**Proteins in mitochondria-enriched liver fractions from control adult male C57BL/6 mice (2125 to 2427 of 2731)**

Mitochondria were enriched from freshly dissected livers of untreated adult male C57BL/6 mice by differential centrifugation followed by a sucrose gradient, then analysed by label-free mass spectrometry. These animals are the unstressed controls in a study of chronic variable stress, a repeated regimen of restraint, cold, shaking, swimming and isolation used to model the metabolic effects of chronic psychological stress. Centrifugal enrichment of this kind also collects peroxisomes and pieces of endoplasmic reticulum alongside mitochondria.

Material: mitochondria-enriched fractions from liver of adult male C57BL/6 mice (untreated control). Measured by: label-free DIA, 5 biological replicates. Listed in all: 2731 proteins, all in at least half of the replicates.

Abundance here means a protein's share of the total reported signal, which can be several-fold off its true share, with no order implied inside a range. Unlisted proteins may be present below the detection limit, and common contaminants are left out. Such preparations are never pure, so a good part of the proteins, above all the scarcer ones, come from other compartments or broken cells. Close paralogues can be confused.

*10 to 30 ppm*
  Abcb4 Phosphatidylcholine translocator ABCB4 [P21440]: annotated in: cell membrane and apical cell membrane
  Abcc3 ATP-binding cassette sub-family C member 3 [B2RX12]: annotated in: basolateral cell membrane and basal cell membrane
  Abcc6 ATP-binding cassette sub-family C member 6 [Q9R1S7]: annotated in: basolateral cell membrane and basal cell membrane
  Abcf2 ATP-binding cassette sub-family F member 2 [Q99LE6]
  Abcf3 ATP-binding cassette sub-family F member 3 [Q8K268]
  Abcg2 Broad substrate specificity ATP-binding cassette transporter ABCG2 [Q7TMS5]: annotated in: cell membrane and apical cell membrane
  Acot7 Cytosolic acyl coenzyme A thioester hydrolase [Q91V12]: annotated in: cytoplasm and cytosol
  Actr1a Alpha-centractin [P61164]: annotated in: cytoplasm and cytoskeleton
  Acy1 Aminoacylase-1 [Q99JW2]: annotated in: cytoplasm
  Adap2 Arf-GAP with dual PH domain-containing protein 2 [Q8R2V5]: annotated in: cytoplasm and cell membrane
  Adck5 Uncharacterized aarF domain-containing protein kinase 5 [Q80V03]: annotated in: membrane
  Adh4 All-trans-retinol dehydrogenase [NAD(+)] ADH4 [Q9QYY9]: annotated in: cytoplasm
  Adss1 Adenylosuccinate synthetase isozyme 1 [P28650]: annotated in: cytoplasm and membrane
  Adss2 Adenylosuccinate synthetase isozyme 2 [P46664]: annotated in: cytoplasm and mitochondrion
  Afg1l AFG1-like ATPase [Q3V384]: annotated in: mitochondrion
  Akap1 A-kinase anchor protein 1, mitochondrial [O08715]: annotated in: mitochondrion and endoplasmic reticulum
  Aldh16a1 Aldehyde dehydrogenase family 16 member A1 [Q571I9]
  Alg10b Dol-P-Glc:Glc(2)Man(9)GlcNAc(2)-PP-Dol alpha-1,2-glucosyltransferase [Q3UGP8]: annotated in: endoplasmic reticulum
  Ano10 Anoctamin-10 [Q8BH79]: annotated in: cell membrane
  Ap1m1 AP-1 complex subunit mu-1 [P35585]: annotated in: Golgi and cytoplasmic vesicle
  Ap3s1 AP-3 complex subunit sigma-1 [Q9DCR2]: annotated in: Golgi and cytoplasmic vesicle membrane
  Apex1 DNA repair nuclease/redox regulator APEX1 [P28352]: annotated in: nucleus and nucleolus
  Api5 Apoptosis inhibitor 5 [O35841]: annotated in: nucleus and cytoplasm
  Apoa2 Apolipoprotein A-II [P09813]: annotated in: secreted
  Apoa5 Apolipoprotein A-V [Q8C7G5]: annotated in: secreted and early endosome
  Arfgap2 ADP-ribosylation factor GTPase-activating protein 2 [Q99K28]: annotated in: cytoplasm and Golgi
  As3mt Arsenite methyltransferase [Q91WU5]: annotated in: cytoplasm and cytosol
  Asah2 Neutral ceramidase [Q9JHE3]: annotated in: cell membrane and membrane raft
  Atp2b1 Plasma membrane calcium-transporting ATPase 1 [G5E829]: annotated in: cell membrane and basolateral cell membrane
  Atp6v1c1 V-type proton ATPase subunit C 1 [Q9Z1G3]: annotated in: cytoplasmic vesicle and secretory vesicle
  Atp6v1h V-type proton ATPase subunit H [Q8BVE3]: annotated in: cytoplasmic vesicle and clathrin-coated vesicle membrane
  Atpaf2 ATP synthase mitochondrial F1 complex assembly factor 2 [Q91YY4]: annotated in: mitochondrion
  Atxn2 Ataxin-2 [O70305]: annotated in: cytoplasm
  Atxn2l Ataxin-2-like protein [Q7TQH0]: annotated in: membrane and cytoplasm
  B4galt1 Beta-1,4-galactosyltransferase 1 [P15535]: annotated in: Golgi and cell membrane
  Bcap29 B-cell receptor-associated protein 29 [Q61334]: annotated in: endoplasmic reticulum
  Bckdk Branched-chain alpha-ketoacid dehydrogenase kinase [O55028]: annotated in: mitochondrion
  Bet1 BET1 homolog [O35623]: annotated in: endoplasmic reticulum and Golgi
  Bfar Bifunctional apoptosis regulator [Q8R079]: annotated in: endoplasmic reticulum
  Blmh Bleomycin hydrolase [Q8R016]: annotated in: cytoplasm and cytoplasmic granule
  Bnip3 BCL2/adenovirus E1B 19 kDa protein-interacting protein 3 [O55003]: annotated in: mitochondrion
  Bst2 Bone marrow stromal antigen 2 [Q8R2Q8]: annotated in: Golgi and cell membrane
  Btf3 Transcription factor BTF3 [Q64152]: annotated in: cytoplasm and nucleus
  C1qa Complement C1q subcomponent subunit A [P98086]: annotated in: secreted and cell surface
  C1qb Complement C1q subcomponent subunit B [P14106]: annotated in: secreted and cell surface
  Cap1 Adenylyl cyclase-associated protein 1 [P40124]: annotated in: cell membrane
  Capns1 Calpain small subunit 1 [O88456]: annotated in: cytoplasm and cell membrane
  Cars1 Cysteine--tRNA ligase, cytoplasmic [Q9ER72]: annotated in: cytoplasm
  Ccdc127 Coiled-coil domain-containing protein 127 [Q3TC33]
  Ccdc134 Coiled-coil domain-containing protein 134 [Q8C7V8]: annotated in: endoplasmic reticulum and secreted
  Cd36 Platelet glycoprotein 4 [Q08857]: annotated in: cell membrane and apical cell membrane
  Cd38 ADP-ribosyl cyclase/cyclic ADP-ribose hydrolase 1 [P56528]: annotated in: membrane
  Cebpzos Protein CEBPZOS [Q8BTE5]: annotated in: mitochondrion
  Chchd1 Small ribosomal subunit protein mS37 [Q9CQA6]: annotated in: mitochondrion and nucleus
  Chid1 Chitinase domain-containing protein 1 [Q922Q9]: annotated in: secreted and lysosome
  Chmp1a Charged multivesicular body protein 1a [Q921W0]: annotated in: cytoplasm and endosome membrane
  Ckap4 Cytoskeleton-associated protein 4 [Q8BMK4]: annotated in: endoplasmic reticulum and cell membrane
  Clic1 Chloride intracellular channel protein 1 [Q9Z1Q5]: annotated in: nucleus and cytoplasm
  Clic4 Chloride intracellular channel protein 4 [Q9QYB1]: annotated in: cytoplasm and cytoskeleton
  Cln8 Protein CLN8 [Q9QUK3]: annotated in: endoplasmic reticulum
  Cltb Clathrin light chain B [Q6IRU5]: annotated in: cytoplasmic vesicle membrane and membrane
  Cnn3 Calponin-3 [Q9DAW9]
  Col14a1 Collagen alpha-1(XIV) chain [Q80X19]: annotated in: secreted and extracellular space
  Commd2 COMM domain-containing protein 2 [Q8BXC6]: annotated in: cytoplasm
  Comtd1 Catechol O-methyltransferase domain-containing protein 1 [Q8BIG7]: annotated in: membrane
  Coq4 Ubiquinone biosynthesis protein COQ4 homolog, mitochondrial [Q8BGB8]: annotated in: mitochondrion
  Cox20 Cytochrome c oxidase assembly protein COX20, mitochondrial [Q9D7J4]: annotated in: mitochondrion
  Cpne1 Copine-1 [Q8C166]: annotated in: nucleus and cytoplasm
  Csnk1a1 Casein kinase I isoform alpha [Q8BK63]: annotated in: cytoplasm and cytoskeleton
  Csnk2a1 Casein kinase II subunit alpha [Q60737]: annotated in: nucleus
  Cttn Src substrate cortactin [Q60598]: annotated in: cytoplasm and cytoskeleton
  Cul3 Cullin-3 [Q9JLV5]: annotated in: nucleus and Golgi
  Cyb5r1 NADH-cytochrome b5 reductase 1 [Q9DB73]: annotated in: membrane
  Cybb NADPH oxidase 2 [Q61093]: annotated in: cell membrane
  Cybc1 Cytochrome b-245 chaperone 1 [Q3TYS2]: annotated in: endoplasmic reticulum
  Cyfip1 Cytoplasmic FMR1-interacting protein 1 [Q7TMB8]: annotated in: cytoplasm and perinuclear region
  Cyp4b1 Cytochrome P450 4B1 [Q64462]: annotated in: endoplasmic reticulum and microsome membrane
  Czib CXXC motif containing zinc binding protein [Q8BHG2]
  Dars2 Aspartate--tRNA ligase, mitochondrial [Q8BIP0]: annotated in: mitochondrion
  Dctn2 Dynactin subunit 2 [Q99KJ8]: annotated in: cytoplasm and cytoskeleton
  Dctn3 Dynactin subunit 3 [Q9Z0Y1]: annotated in: cytoplasm and cytoskeleton
  Ddc Aromatic-L-amino-acid decarboxylase [O88533]
  Denr Density-regulated protein [Q9CQJ6]: annotated in: cytoplasm
  Deptor DEP domain-containing mTOR-interacting protein [Q570Y9]: annotated in: lysosome
  Dhodh Dihydroorotate dehydrogenase (quinone), mitochondrial [O35435]: annotated in: mitochondrion
  Dhx29 ATP-dependent RNA helicase DHX29 [Q6PGC1]: annotated in: cytoplasm
  Dhx30 ATP-dependent RNA helicase DHX30 [Q99PU8]: annotated in: cytoplasm and mitochondrion
  Dlg1 Disks large homolog 1 [Q811D0]: annotated in: cell membrane and basolateral cell membrane
  Dmac2l ATP synthase subunit s, mitochondrial [Q9CRA7]: annotated in: mitochondrion
  Dnajb2 DnaJ homolog subfamily B member 2 [Q9QYI5]: annotated in: cytoplasm and nucleus
  Dolk Dolichol kinase [Q8R2Y3]: annotated in: endoplasmic reticulum
  Drg2 Developmentally-regulated GTP-binding protein 2 [Q9QXB9]: annotated in: nucleus and cytoplasm
  Dusp3 Dual specificity protein phosphatase 3 [Q9D7X3]: annotated in: nucleus and cytoplasm
  Ears2 Nondiscriminating glutamyl-tRNA synthetase EARS2, mitochondrial [Q9CXJ1]: annotated in: mitochondrion
  Ece1 Endothelin-converting enzyme 1 [Q4PZA2]: annotated in: cell membrane
  Ecpas Proteasome adapter and scaffold protein ECM29 [Q6PDI5]: annotated in: endoplasmic reticulum and endosome
  Ehd1 EH domain-containing protein 1 [Q9WVK4]: annotated in: recycling endosome membrane and early endosome membrane
  Eif2ak2 Interferon-induced, double-stranded RNA-activated protein kinase [Q03963]: annotated in: cytoplasm and nucleus
  Elovl1 Very long chain fatty acid elongase 1 [Q9JLJ5]: annotated in: endoplasmic reticulum
  Elovl6 Very long chain fatty acid elongase 6 [Q920L5]: annotated in: endoplasmic reticulum
  Epb41l5 Band 4.1-like protein 5 [Q8BGS1]: annotated in: cytoplasm and cell junction
  Erlec1 Endoplasmic reticulum lectin 1 [Q8VEH8]: annotated in: endoplasmic reticulum
  Esyt2 Extended synaptotagmin-2 [Q3TZZ7]: annotated in: cell membrane and endoplasmic reticulum
  Etnppl Ethanolamine-phosphate phospho-lyase [Q8BWU8]: annotated in: mitochondrion
  Fabp2 Fatty acid-binding protein, intestinal [P55050]: annotated in: cytoplasm
  Fam98b Protein FAM98B [Q80VD1]: annotated in: nucleus and cytoplasm
  Fars2 Phenylalanine--tRNA ligase, mitochondrial [Q99M01]: annotated in: mitochondrion
  Fcer1g High affinity immunoglobulin epsilon receptor subunit gamma [P20491]: annotated in: cell membrane
  Fermt2 Fermitin family homolog 2 [Q8CIB5]: annotated in: cytoplasm and cell cortex
  Fhl1 Four and a half LIM domains protein 1 [P97447]: annotated in: cytoplasm and nucleus
  Fkbp15 FK506-binding protein 15 [Q6P9Q6]: annotated in: cytoplasm and cell projection
  Fkbp1a Peptidyl-prolyl cis-trans isomerase FKBP1A [P26883]: annotated in: cytoplasm and cytosol
  Flna Filamin-A [Q8BTM8]: annotated in: cytoplasm and cell cortex
  Fuca1 Tissue alpha-L-fucosidase [Q99LJ1]: annotated in: lysosome
  Fundc2 FUN14 domain-containing protein 2 [Q9D6K8]: annotated in: mitochondrion and nucleus
  Fyco1 FYVE and coiled-coil domain-containing protein 1 [Q8VDC1]: annotated in: cytoplasmic vesicle and autophagosome
  G6pdx Glucose-6-phosphate 1-dehydrogenase X [Q00612]: annotated in: cytoplasm and cytosol
  Gale UDP-glucose 4-epimerase [Q8R059]
  Gars1 Glycine--tRNA ligase [Q9CZD3]: annotated in: cytoplasm and mitochondrion
  Gda Guanine deaminase [Q9R111]
  Gde1 Glycerophosphodiester phosphodiesterase 1 [Q9JL56]: annotated in: cell membrane and cytoplasmic vesicle membrane
  Ghdc GH3 domain-containing protein [Q99J23]: annotated in: endoplasmic reticulum and nucleus
  Glg1 Golgi apparatus protein 1 [Q61543]: annotated in: cell membrane and Golgi
  Glmp Glycosylated lysosomal membrane protein [Q9JHJ3]: annotated in: lysosome
  Gne Bifunctional UDP-N-acetylglucosamine 2-epimerase/N-acetylmannosamine kinase [Q91WG8]: annotated in: cytoplasm and cytosol
  Gpr180 Integral membrane protein GPR180 [Q8BPS4]: annotated in: membrane
  Grb2 Growth factor receptor-bound protein 2 [Q60631]: annotated in: nucleus and cytoplasm
  Gsn Gelsolin [P13020]: annotated in: cytoplasm and cytoskeleton
  Gstm5 Glutathione S-transferase Mu 5 [P48774]: annotated in: cytoplasm
  Hax1 HCLS1-associated protein X-1 [O35387]: annotated in: mitochondrion and endoplasmic reticulum
  Hccs Holocytochrome c-type synthase [P53702]: annotated in: mitochondrion and membrane
  Hdhd2 Haloacid dehalogenase-like hydrolase domain-containing protein 2 [Q3UGR5]
  Herpud1 Homocysteine-responsive endoplasmic reticulum-resident ubiquitin-like domain member 1 protein [Q9JJK5]: annotated in: endoplasmic reticulum
  Hk1 Hexokinase-1 [P17710]: annotated in: mitochondrion and cytoplasm
  Hnmt Histamine N-methyltransferase [Q91VF2]: annotated in: cytoplasm
  Ido2 Indoleamine 2,3-dioxygenase 2 [Q8R0V5]
  Igfals Insulin-like growth factor-binding protein complex acid labile subunit [P70389]: annotated in: secreted and extracellular space
  Igkv12-41 Immunoglobulin kappa chain variable 12-41 [P01635]
  Impa1 Inositol monophosphatase 1 [O55023]: annotated in: cytoplasm
  Ipo5 Importin-5 [Q8BKC5]: annotated in: cytoplasm and nucleus
  Iqgap1 Ras GTPase-activating-like protein IQGAP1 [Q9JKF1]: annotated in: cell membrane and nucleus
  Ist1 IST1 homolog [Q9CX00]: annotated in: cytoplasmic vesicle and cytoplasm
  Khsrp Far upstream element-binding protein 2 [Q3U0V1]: annotated in: nucleus and cytoplasm
  Kif1c Kinesin-like protein KIF1C [O35071]: annotated in: cytoplasm and cytoskeleton
  Klkb1 Plasma kallikrein [P26262]: annotated in: secreted
  Ktn1 Kinectin [Q61595]: annotated in: endoplasmic reticulum
  Lamc1 Laminin subunit gamma-1 [P02468]: annotated in: secreted and extracellular space
  Lancl1 Glutathione S-transferase LANCL1 [O89112]: annotated in: cytoplasm and cell membrane
  Lars1 Leucine--tRNA ligase, cytoplasmic [Q8BMJ2]: annotated in: cytoplasm
  Lbr Delta(14)-sterol reductase LBR [Q3U9G9]: annotated in: nucleus and cytoplasm
  Lcn2 Neutrophil gelatinase-associated lipocalin [P11672]: annotated in: secreted and cytoplasmic granule lumen
  Lin7c Protein lin-7 homolog C [O88952]: annotated in: cell membrane and basolateral cell membrane
  Magoh/Magohb Protein mago nashi homolog [P61327]: annotated in: nucleus and cytoplasm
  Man1a1 Mannosyl-oligosaccharide 1,2-alpha-mannosidase IA [P45700]: annotated in: Golgi
  Map2k1 Dual specificity mitogen-activated protein kinase kinase 1 [P31938]: annotated in: cytoplasm and cytoskeleton
  Mdp1 Magnesium-dependent phosphatase 1 [Q9D967]
  Me2 NAD-dependent malic enzyme, mitochondrial [Q99KE1]: annotated in: mitochondrion
  Metap1d Methionine aminopeptidase 1D, mitochondrial [Q9CPW9]: annotated in: mitochondrion
  Mfsd1 Lysosomal dipeptide transporter MFSD1 [Q9DC37]: annotated in: lysosome
  Mfsd3 Major facilitator superfamily domain-containing protein 3 [Q5U419]: annotated in: membrane
  Micu1 Calcium uptake protein 1, mitochondrial [Q8VCX5]: annotated in: mitochondrion
  Mif4gd MIF4G domain-containing protein [Q3UBZ5]: annotated in: cytoplasm and nucleus
  Mipep Mitochondrial intermediate peptidase [A6H611]: annotated in: mitochondrion
  Mpeg1 Macrophage-expressed gene 1 protein [A1L314]: annotated in: cytoplasmic vesicle membrane and cytoplasmic vesicle
  Mpv17 Mitochondrial inner membrane protein Mpv17 [P19258]: annotated in: mitochondrion
  Mri1 Methylthioribose-1-phosphate isomerase [Q9CQT1]: annotated in: cytoplasm and nucleus
  Mrpl14 Large ribosomal subunit protein uL14m [Q9D1I6]: annotated in: mitochondrion
  Mrpl27 Large ribosomal subunit protein bL27m [Q99N92]: annotated in: mitochondrion
  Mrpl40 Large ribosomal subunit protein mL40 [Q9Z2Q5]: annotated in: mitochondrion
  Mrpl46 Large ribosomal subunit protein mL46 [Q9EQI8]: annotated in: mitochondrion
  Mrpl47 Large ribosomal subunit protein uL29m [Q8K2Y7]: annotated in: mitochondrion
  Mrps10 Small ribosomal subunit protein uS10m [Q80ZK0]: annotated in: mitochondrion
  Mrps25 Small ribosomal subunit protein mS25 [Q9D125]: annotated in: mitochondrion
  Mrps31 Small ribosomal subunit protein mS31 [Q61733]: annotated in: mitochondrion
  Mrps6 Small ribosomal subunit protein bS6m [P58064]: annotated in: mitochondrion
  Mrps7 Small ribosomal subunit protein uS7m [Q80X85]: annotated in: mitochondrion
  Mrrf Ribosome-recycling factor, mitochondrial [Q9D6S7]: annotated in: mitochondrion
  mt-Nd2 NADH-ubiquinone oxidoreductase chain 2 [P03893]: annotated in: mitochondrion
  Mtap S-methyl-5'-thioadenosine phosphorylase [Q9CQ65]: annotated in: cytoplasm and nucleus
  Mtif2 Translation initiation factor IF-2, mitochondrial [Q91YJ5]: annotated in: mitochondrion
  Mtpap Poly(A) RNA polymerase, mitochondrial [Q9D0D3]: annotated in: cytoplasm and mitochondrion
  Mybpc2 Myosin-binding protein C, fast-type [Q5XKE0]
  Myo1c Unconventional myosin-Ic [Q9WTI7]: annotated in: cytoplasm and nucleus
  Naa10 N-alpha-acetyltransferase 10 [Q9QY36]: annotated in: cytoplasm and nucleus
  Naaa N-acylethanolamine-hydrolyzing acid amidase [Q9D7V9]: annotated in: lysosome and membrane
  Nampt Nicotinamide phosphoribosyltransferase [Q99KQ4]: annotated in: nucleus and cytoplasm
  Nap1l1 Nucleosome assembly protein 1-like 1 [P28656]: annotated in: nucleus and cytoplasm
  Napg Gamma-soluble NSF attachment protein [Q9CWZ7]: annotated in: membrane and Golgi
  Nckap1 Nck-associated protein 1 [P28660]: annotated in: cell membrane and cell projection
  Ndufaf7 Protein arginine methyltransferase NDUFAF7, mitochondrial [Q9CWG8]: annotated in: mitochondrion
  Ndufv3 NADH dehydrogenase [ubiquinone] flavoprotein 3, mitochondrial [Q8BK30]: annotated in: mitochondrion
  Necap1 Adaptin ear-binding coat-associated protein 1 [Q9CR95]: annotated in: cytoplasmic vesicle and clathrin-coated vesicle membrane
  Nemf Ribosome quality control complex subunit NEMF [Q8CCP0]: annotated in: cytoplasm and cytosol
  Nme3 Nucleoside diphosphate kinase 3 [Q9WV85]: annotated in: mitochondrion and cytoplasm
  Npepps Puromycin-sensitive aminopeptidase [Q11011]: annotated in: cytoplasm and cytosol
  Nt5c 5'(3')-deoxyribonucleotidase, cytosolic type [Q9JM14]: annotated in: cytoplasm
  Nucb2 Nucleobindin-2 [P81117]: annotated in: cytoplasm and perikaryon
  Nudc Nuclear migration protein nudC [O35685]: annotated in: cytoplasm and cytoskeleton
  Otub1 Ubiquitin thioesterase OTUB1 [Q7TQI3]: annotated in: cytoplasm
  Oxnad1 Oxidoreductase NAD-binding domain-containing protein 1 [Q8VE38]
  Pacsin3 Protein kinase C and casein kinase II substrate protein 3 [Q99JB8]: annotated in: cytoplasm and cell membrane
  Paip1 Polyadenylate-binding protein-interacting protein 1 [Q8VE62]: annotated in: cytoplasm
  Parva Alpha-parvin [Q9EPC1]: annotated in: cell junction and focal adhesion
  Pde3b cGMP-inhibited 3',5'-cyclic phosphodiesterase 3B [Q61409]: annotated in: membrane
  Pef1 Peflin [Q8BFY6]: annotated in: cytoplasm and endoplasmic reticulum
  Pex7 Peroxisomal targeting signal 2 receptor [P97865]: annotated in: cytoplasm and cytosol
  Pfkfb1 6-phosphofructo-2-kinase/fructose-2,6-bisphosphatase 1 [P70266]
  Pfkm ATP-dependent 6-phosphofructokinase, muscle type [P47857]: annotated in: cytoplasm and cell projection
  Pigt GPI-anchor transamidase component PIGT [Q8BXQ2]: annotated in: endoplasmic reticulum
  Pin4 Peptidyl-prolyl cis-trans isomerase NIMA-interacting 4 [Q9CWW6]: annotated in: nucleus and nucleolus
  Pir Pirin [Q9D711]: annotated in: nucleus and cytoplasm
  Pisd Phosphatidylserine decarboxylase proenzyme, mitochondrial [Q8BSF4]: annotated in: mitochondrion and cytoplasm
  Plaa Phospholipase A-2-activating protein [P27612]: annotated in: nucleus and cytoplasm
  Pld4 5'-3' exonuclease PLD4 [Q8BG07]: annotated in: endoplasmic reticulum and Golgi
  Plin2 Perilipin-2 [P43883]: annotated in: membrane and lipid droplet
  Plod1 Procollagen-lysine,2-oxoglutarate 5-dioxygenase 1 [Q9R0E2]: annotated in: rough endoplasmic reticulum membrane
  Plxnb2 Plexin-B2 [B2RXS4]: annotated in: cell membrane
  Pnkd Probable thioesterase PNKD [Q69ZP3]: annotated in: cell membrane and mitochondrion
  Pnpla6 Patatin-like phospholipase domain-containing protein 6 [Q3TRM4]: annotated in: endoplasmic reticulum
  Pofut1 GDP-fucose protein O-fucosyltransferase 1 [Q91ZW2]: annotated in: endoplasmic reticulum
  Prkaa2 5'-AMP-activated protein kinase catalytic subunit alpha-2 [Q8BRK8]: annotated in: cytoplasm and nucleus
  Prkaca cAMP-dependent protein kinase catalytic subunit alpha [P05132]: annotated in: cytoplasm and cell membrane
  Prpsap1 Phosphoribosyl pyrophosphate synthase-associated protein 1 [Q9D0M1]
  Psmc4 26S proteasome regulatory subunit 6B [P54775]: annotated in: cytoplasm and nucleus
  Ptcd2 Pentatricopeptide repeat-containing protein 2, mitochondrial [Q8R3K3]: annotated in: mitochondrion
  Ptp4a1 Protein tyrosine phosphatase type IVA 1 [Q63739]: annotated in: cell membrane and early endosome
  Rab17 Ras-related protein Rab-17 [P35292]: annotated in: recycling endosome membrane and melanosome
  Rala Ras-related protein Ral-A [P63321]: annotated in: cell membrane and cleavage furrow
  Ranbp1 Ran-specific GTPase-activating protein [P34022]
  Rap1a Ras-related protein Rap-1A [P62835]: annotated in: cell membrane and cell junction
  Reep3 Receptor expression-enhancing protein 3 [Q99KK1]: annotated in: endoplasmic reticulum
  Rhog Rho-related GTP-binding protein RhoG [P84096]: annotated in: cell membrane
  Rmnd1 Required for meiotic nuclear division protein 1 homolog [Q8CI78]: annotated in: mitochondrion
  Ruvbl1 RuvB-like 1 [P60122]: annotated in: nucleus and nucleoplasm
  S100a13 Protein S100-A13 [P97352]: annotated in: cytoplasm and secreted
  S100a9 Protein S100-A9 [P31725]: annotated in: secreted and cytoplasm
  Sars2 Serine--tRNA ligase, mitochondrial [Q9JJL8]: annotated in: mitochondrion
  Scly Selenocysteine lyase [Q9JLI6]: annotated in: cytoplasm and cytosol
  Scn8a Sodium channel protein type 8 subunit alpha [Q9WTU3]: annotated in: cell membrane and cell projection
  Scrn2 Secernin-2 [Q8VCA8]
  Scrn3 Secernin-3 [Q3TMH2]
  Sec23b Protein transport protein Sec23B [Q9D662]: annotated in: cytoplasmic vesicle and copii-coated vesicle membrane
  Selenoo Protein adenylyltransferase SelO, mitochondrial [Q9DBC0]: annotated in: mitochondrion
  Selenos Selenoprotein S [Q9BCZ4]: annotated in: endoplasmic reticulum and cytoplasm
  Serpina10 Protein Z-dependent protease inhibitor [Q8R121]: annotated in: secreted
  Setd3 Actin-histidine N-methyltransferase [Q91WC0]: annotated in: cytoplasm and nucleus
  Sgpp1 Sphingosine-1-phosphate phosphatase 1 [Q9JI99]: annotated in: endoplasmic reticulum and cell membrane
  Sh3bgrl Adapter Sh3bgrl [Q9JJU8]: annotated in: cytoplasm and cytosol
  Shpk Sedoheptulokinase [Q9D5J6]: annotated in: cytoplasm
  Skic8 Superkiller complex protein 8 [Q9ERF3]: annotated in: nucleus and cytoplasm
  Slc1a2 Excitatory amino acid transporter 2 [P43006]: annotated in: cell membrane
  Slc25a16 Solute carrier family 25 member 16 [Q8C0K5]: annotated in: mitochondrion
  Slc25a51 Mitochondrial nicotinamide adenine dinucleotide transporter SLC25A51 [Q5HZI9]: annotated in: mitochondrion
  Slc35a3 UDP-N-acetylglucosamine transporter [Q8R1T4]: annotated in: Golgi
  Slc35f6 Solute carrier family 35 member F6 [Q8VE96]: annotated in: mitochondrion and lysosome
  Slc3a2 Amino acid transporter heavy chain SLC3A2 [P10852]: annotated in: apical cell membrane and cell membrane
  Slc4a1 Band 3 anion transport protein [P04919]: annotated in: cell membrane and basolateral cell membrane
  Snx3 Sorting nexin-3 [O70492]: annotated in: early endosome and cytoplasmic vesicle
  Sppl2a Signal peptide peptidase-like 2A [Q9JJF9]: annotated in: late endosome membrane and lysosome
  Sptbn1 Spectrin beta chain, non-erythrocytic 1 [Q62261]: annotated in: cytoplasm and cytoskeleton
  Srp19 Signal recognition particle 19 kDa protein [Q9D7A6]: annotated in: cytoplasm and nucleus
  Srsf1 Serine/arginine-rich splicing factor 1 [Q6PDM2]: annotated in: cytoplasm and nucleus
  Stat3 Signal transducer and activator of transcription 3 [P42227]: annotated in: cytoplasm and nucleus
  Stra6l Stimulated by retinoic acid gene 6 protein-like [Q9DBN1]: annotated in: cell membrane
  Stx18 Syntaxin-18 [Q8VDS8]: annotated in: endoplasmic reticulum and Golgi
  Stx5 Syntaxin-5 [Q8K1E0]: annotated in: endoplasmic reticulum and Golgi
  Sugct Succinyl-CoA:glutarate CoA-transferase [Q7TNE1]: annotated in: mitochondrion
  Supv3l1 ATP-dependent RNA helicase SUPV3L1, mitochondrial [Q80YD1]: annotated in: nucleus and mitochondrion
  Syne1 Nesprin-1 [Q6ZWR6]: annotated in: nucleus and cytoplasm
  Taok3 Serine/threonine-protein kinase TAO3 [Q8BYC6]: annotated in: cytoplasm and cell membrane
  Tars2 Threonine--tRNA ligase, mitochondrial [Q3UQ84]: annotated in: mitochondrion
  Thrsp Thyroid hormone-inducible hepatic protein [Q62264]: annotated in: nucleus and cytoplasm
  Tial1 Nucleolysin TIAR [P70318]: annotated in: nucleus and cytoplasm
  Timm29 Mitochondrial import inner membrane translocase subunit Tim29 [Q8BGX2]: annotated in: mitochondrion
  Timmdc1 Complex I assembly factor TIMMDC1, mitochondrial [Q8BUY5]: annotated in: mitochondrion
  Tmed3 Transmembrane emp24 domain-containing protein 3 [Q78IS1]: annotated in: endoplasmic reticulum and Golgi
  Tmem129 E3 ubiquitin-protein ligase TM129 [Q8K304]: annotated in: endoplasmic reticulum
  Tmem160 Transmembrane protein 160 [Q9D938]: annotated in: mitochondrion
  Tmem260 Protein O-mannosyl-transferase TMEM260 [Q8BMD6]: annotated in: endoplasmic reticulum
  Tmem62 Transmembrane protein 62 [Q8BXJ9]: annotated in: membrane
  Tmprss6 Transmembrane protease serine 6 [Q9DBI0]: annotated in: cell membrane
  Tmx4 Thioredoxin-related transmembrane protein 4 [Q8C0L0]: annotated in: nucleus and endoplasmic reticulum
  Tom1 Target of Myb1 membrane trafficking protein [O88746]: annotated in: cytoplasm and endosome membrane
  Tor2a Torsin-2A [Q8R1J9]: annotated in: endoplasmic reticulum
  Tpm2 Tropomyosin beta chain [P58774]: annotated in: cytoplasm and cytoskeleton
  Tra2b Transformer-2 protein homolog beta [P62996]: annotated in: nucleus
  Trmt10c tRNA methyltransferase 10 homolog C [Q3UFY8]: annotated in: mitochondrion
  Tsg101 Tumor susceptibility gene 101 protein [Q61187]: annotated in: cytoplasm and early endosome membrane
  Tubb5 Tubulin beta-5 chain [P99024]: annotated in: cytoplasm and cytoskeleton
  U2af2 Splicing factor U2AF 65 kDa subunit [P26369]: annotated in: nucleus
  Ubqln1 Ubiquilin-1 [Q8R317]: annotated in: nucleus and cytoplasm
  Uchl3 Ubiquitin carboxyl-terminal hydrolase isozyme L3 [Q9JKB1]: annotated in: cytoplasm
  Ugt1a2 UDP-glucuronosyltransferase 1-2 [P70691]: annotated in: microsome and endoplasmic reticulum
  Uqcc2 Ubiquinol-cytochrome c reductase complex assembly factor 2 [Q9CQY6]: annotated in: mitochondrion
  Use1 Vesicle transport protein USE1 [Q9CQ56]: annotated in: endoplasmic reticulum
  Usp14 Ubiquitin carboxyl-terminal hydrolase 14 [Q9JMA1]: annotated in: cytoplasm and cell membrane
  Vnn3 Vascular non-inflammatory molecule 3 [Q9QZ25]: annotated in: cell membrane
  Vps16 Vacuolar protein sorting-associated protein 16 homolog [Q920Q4]: annotated in: late endosome membrane and lysosome
  Vps18 Vacuolar protein sorting-associated protein 18 homolog [Q8R307]: annotated in: late endosome membrane and lysosome
  Ykt6 Synaptobrevin homolog YKT6 [Q9CQW1]: annotated in: cytoplasm and cytosol
  Yme1l1 ATP-dependent zinc metalloprotease YME1L1 [O88967]: annotated in: mitochondrion
  Ythdf2 YTH domain-containing family protein 2 [Q91YT7]: annotated in: cytoplasm and cytosol
  Zw10 Centromere/kinetochore protein zw10 homolog [O54692]: annotated in: cytoplasm and endoplasmic reticulum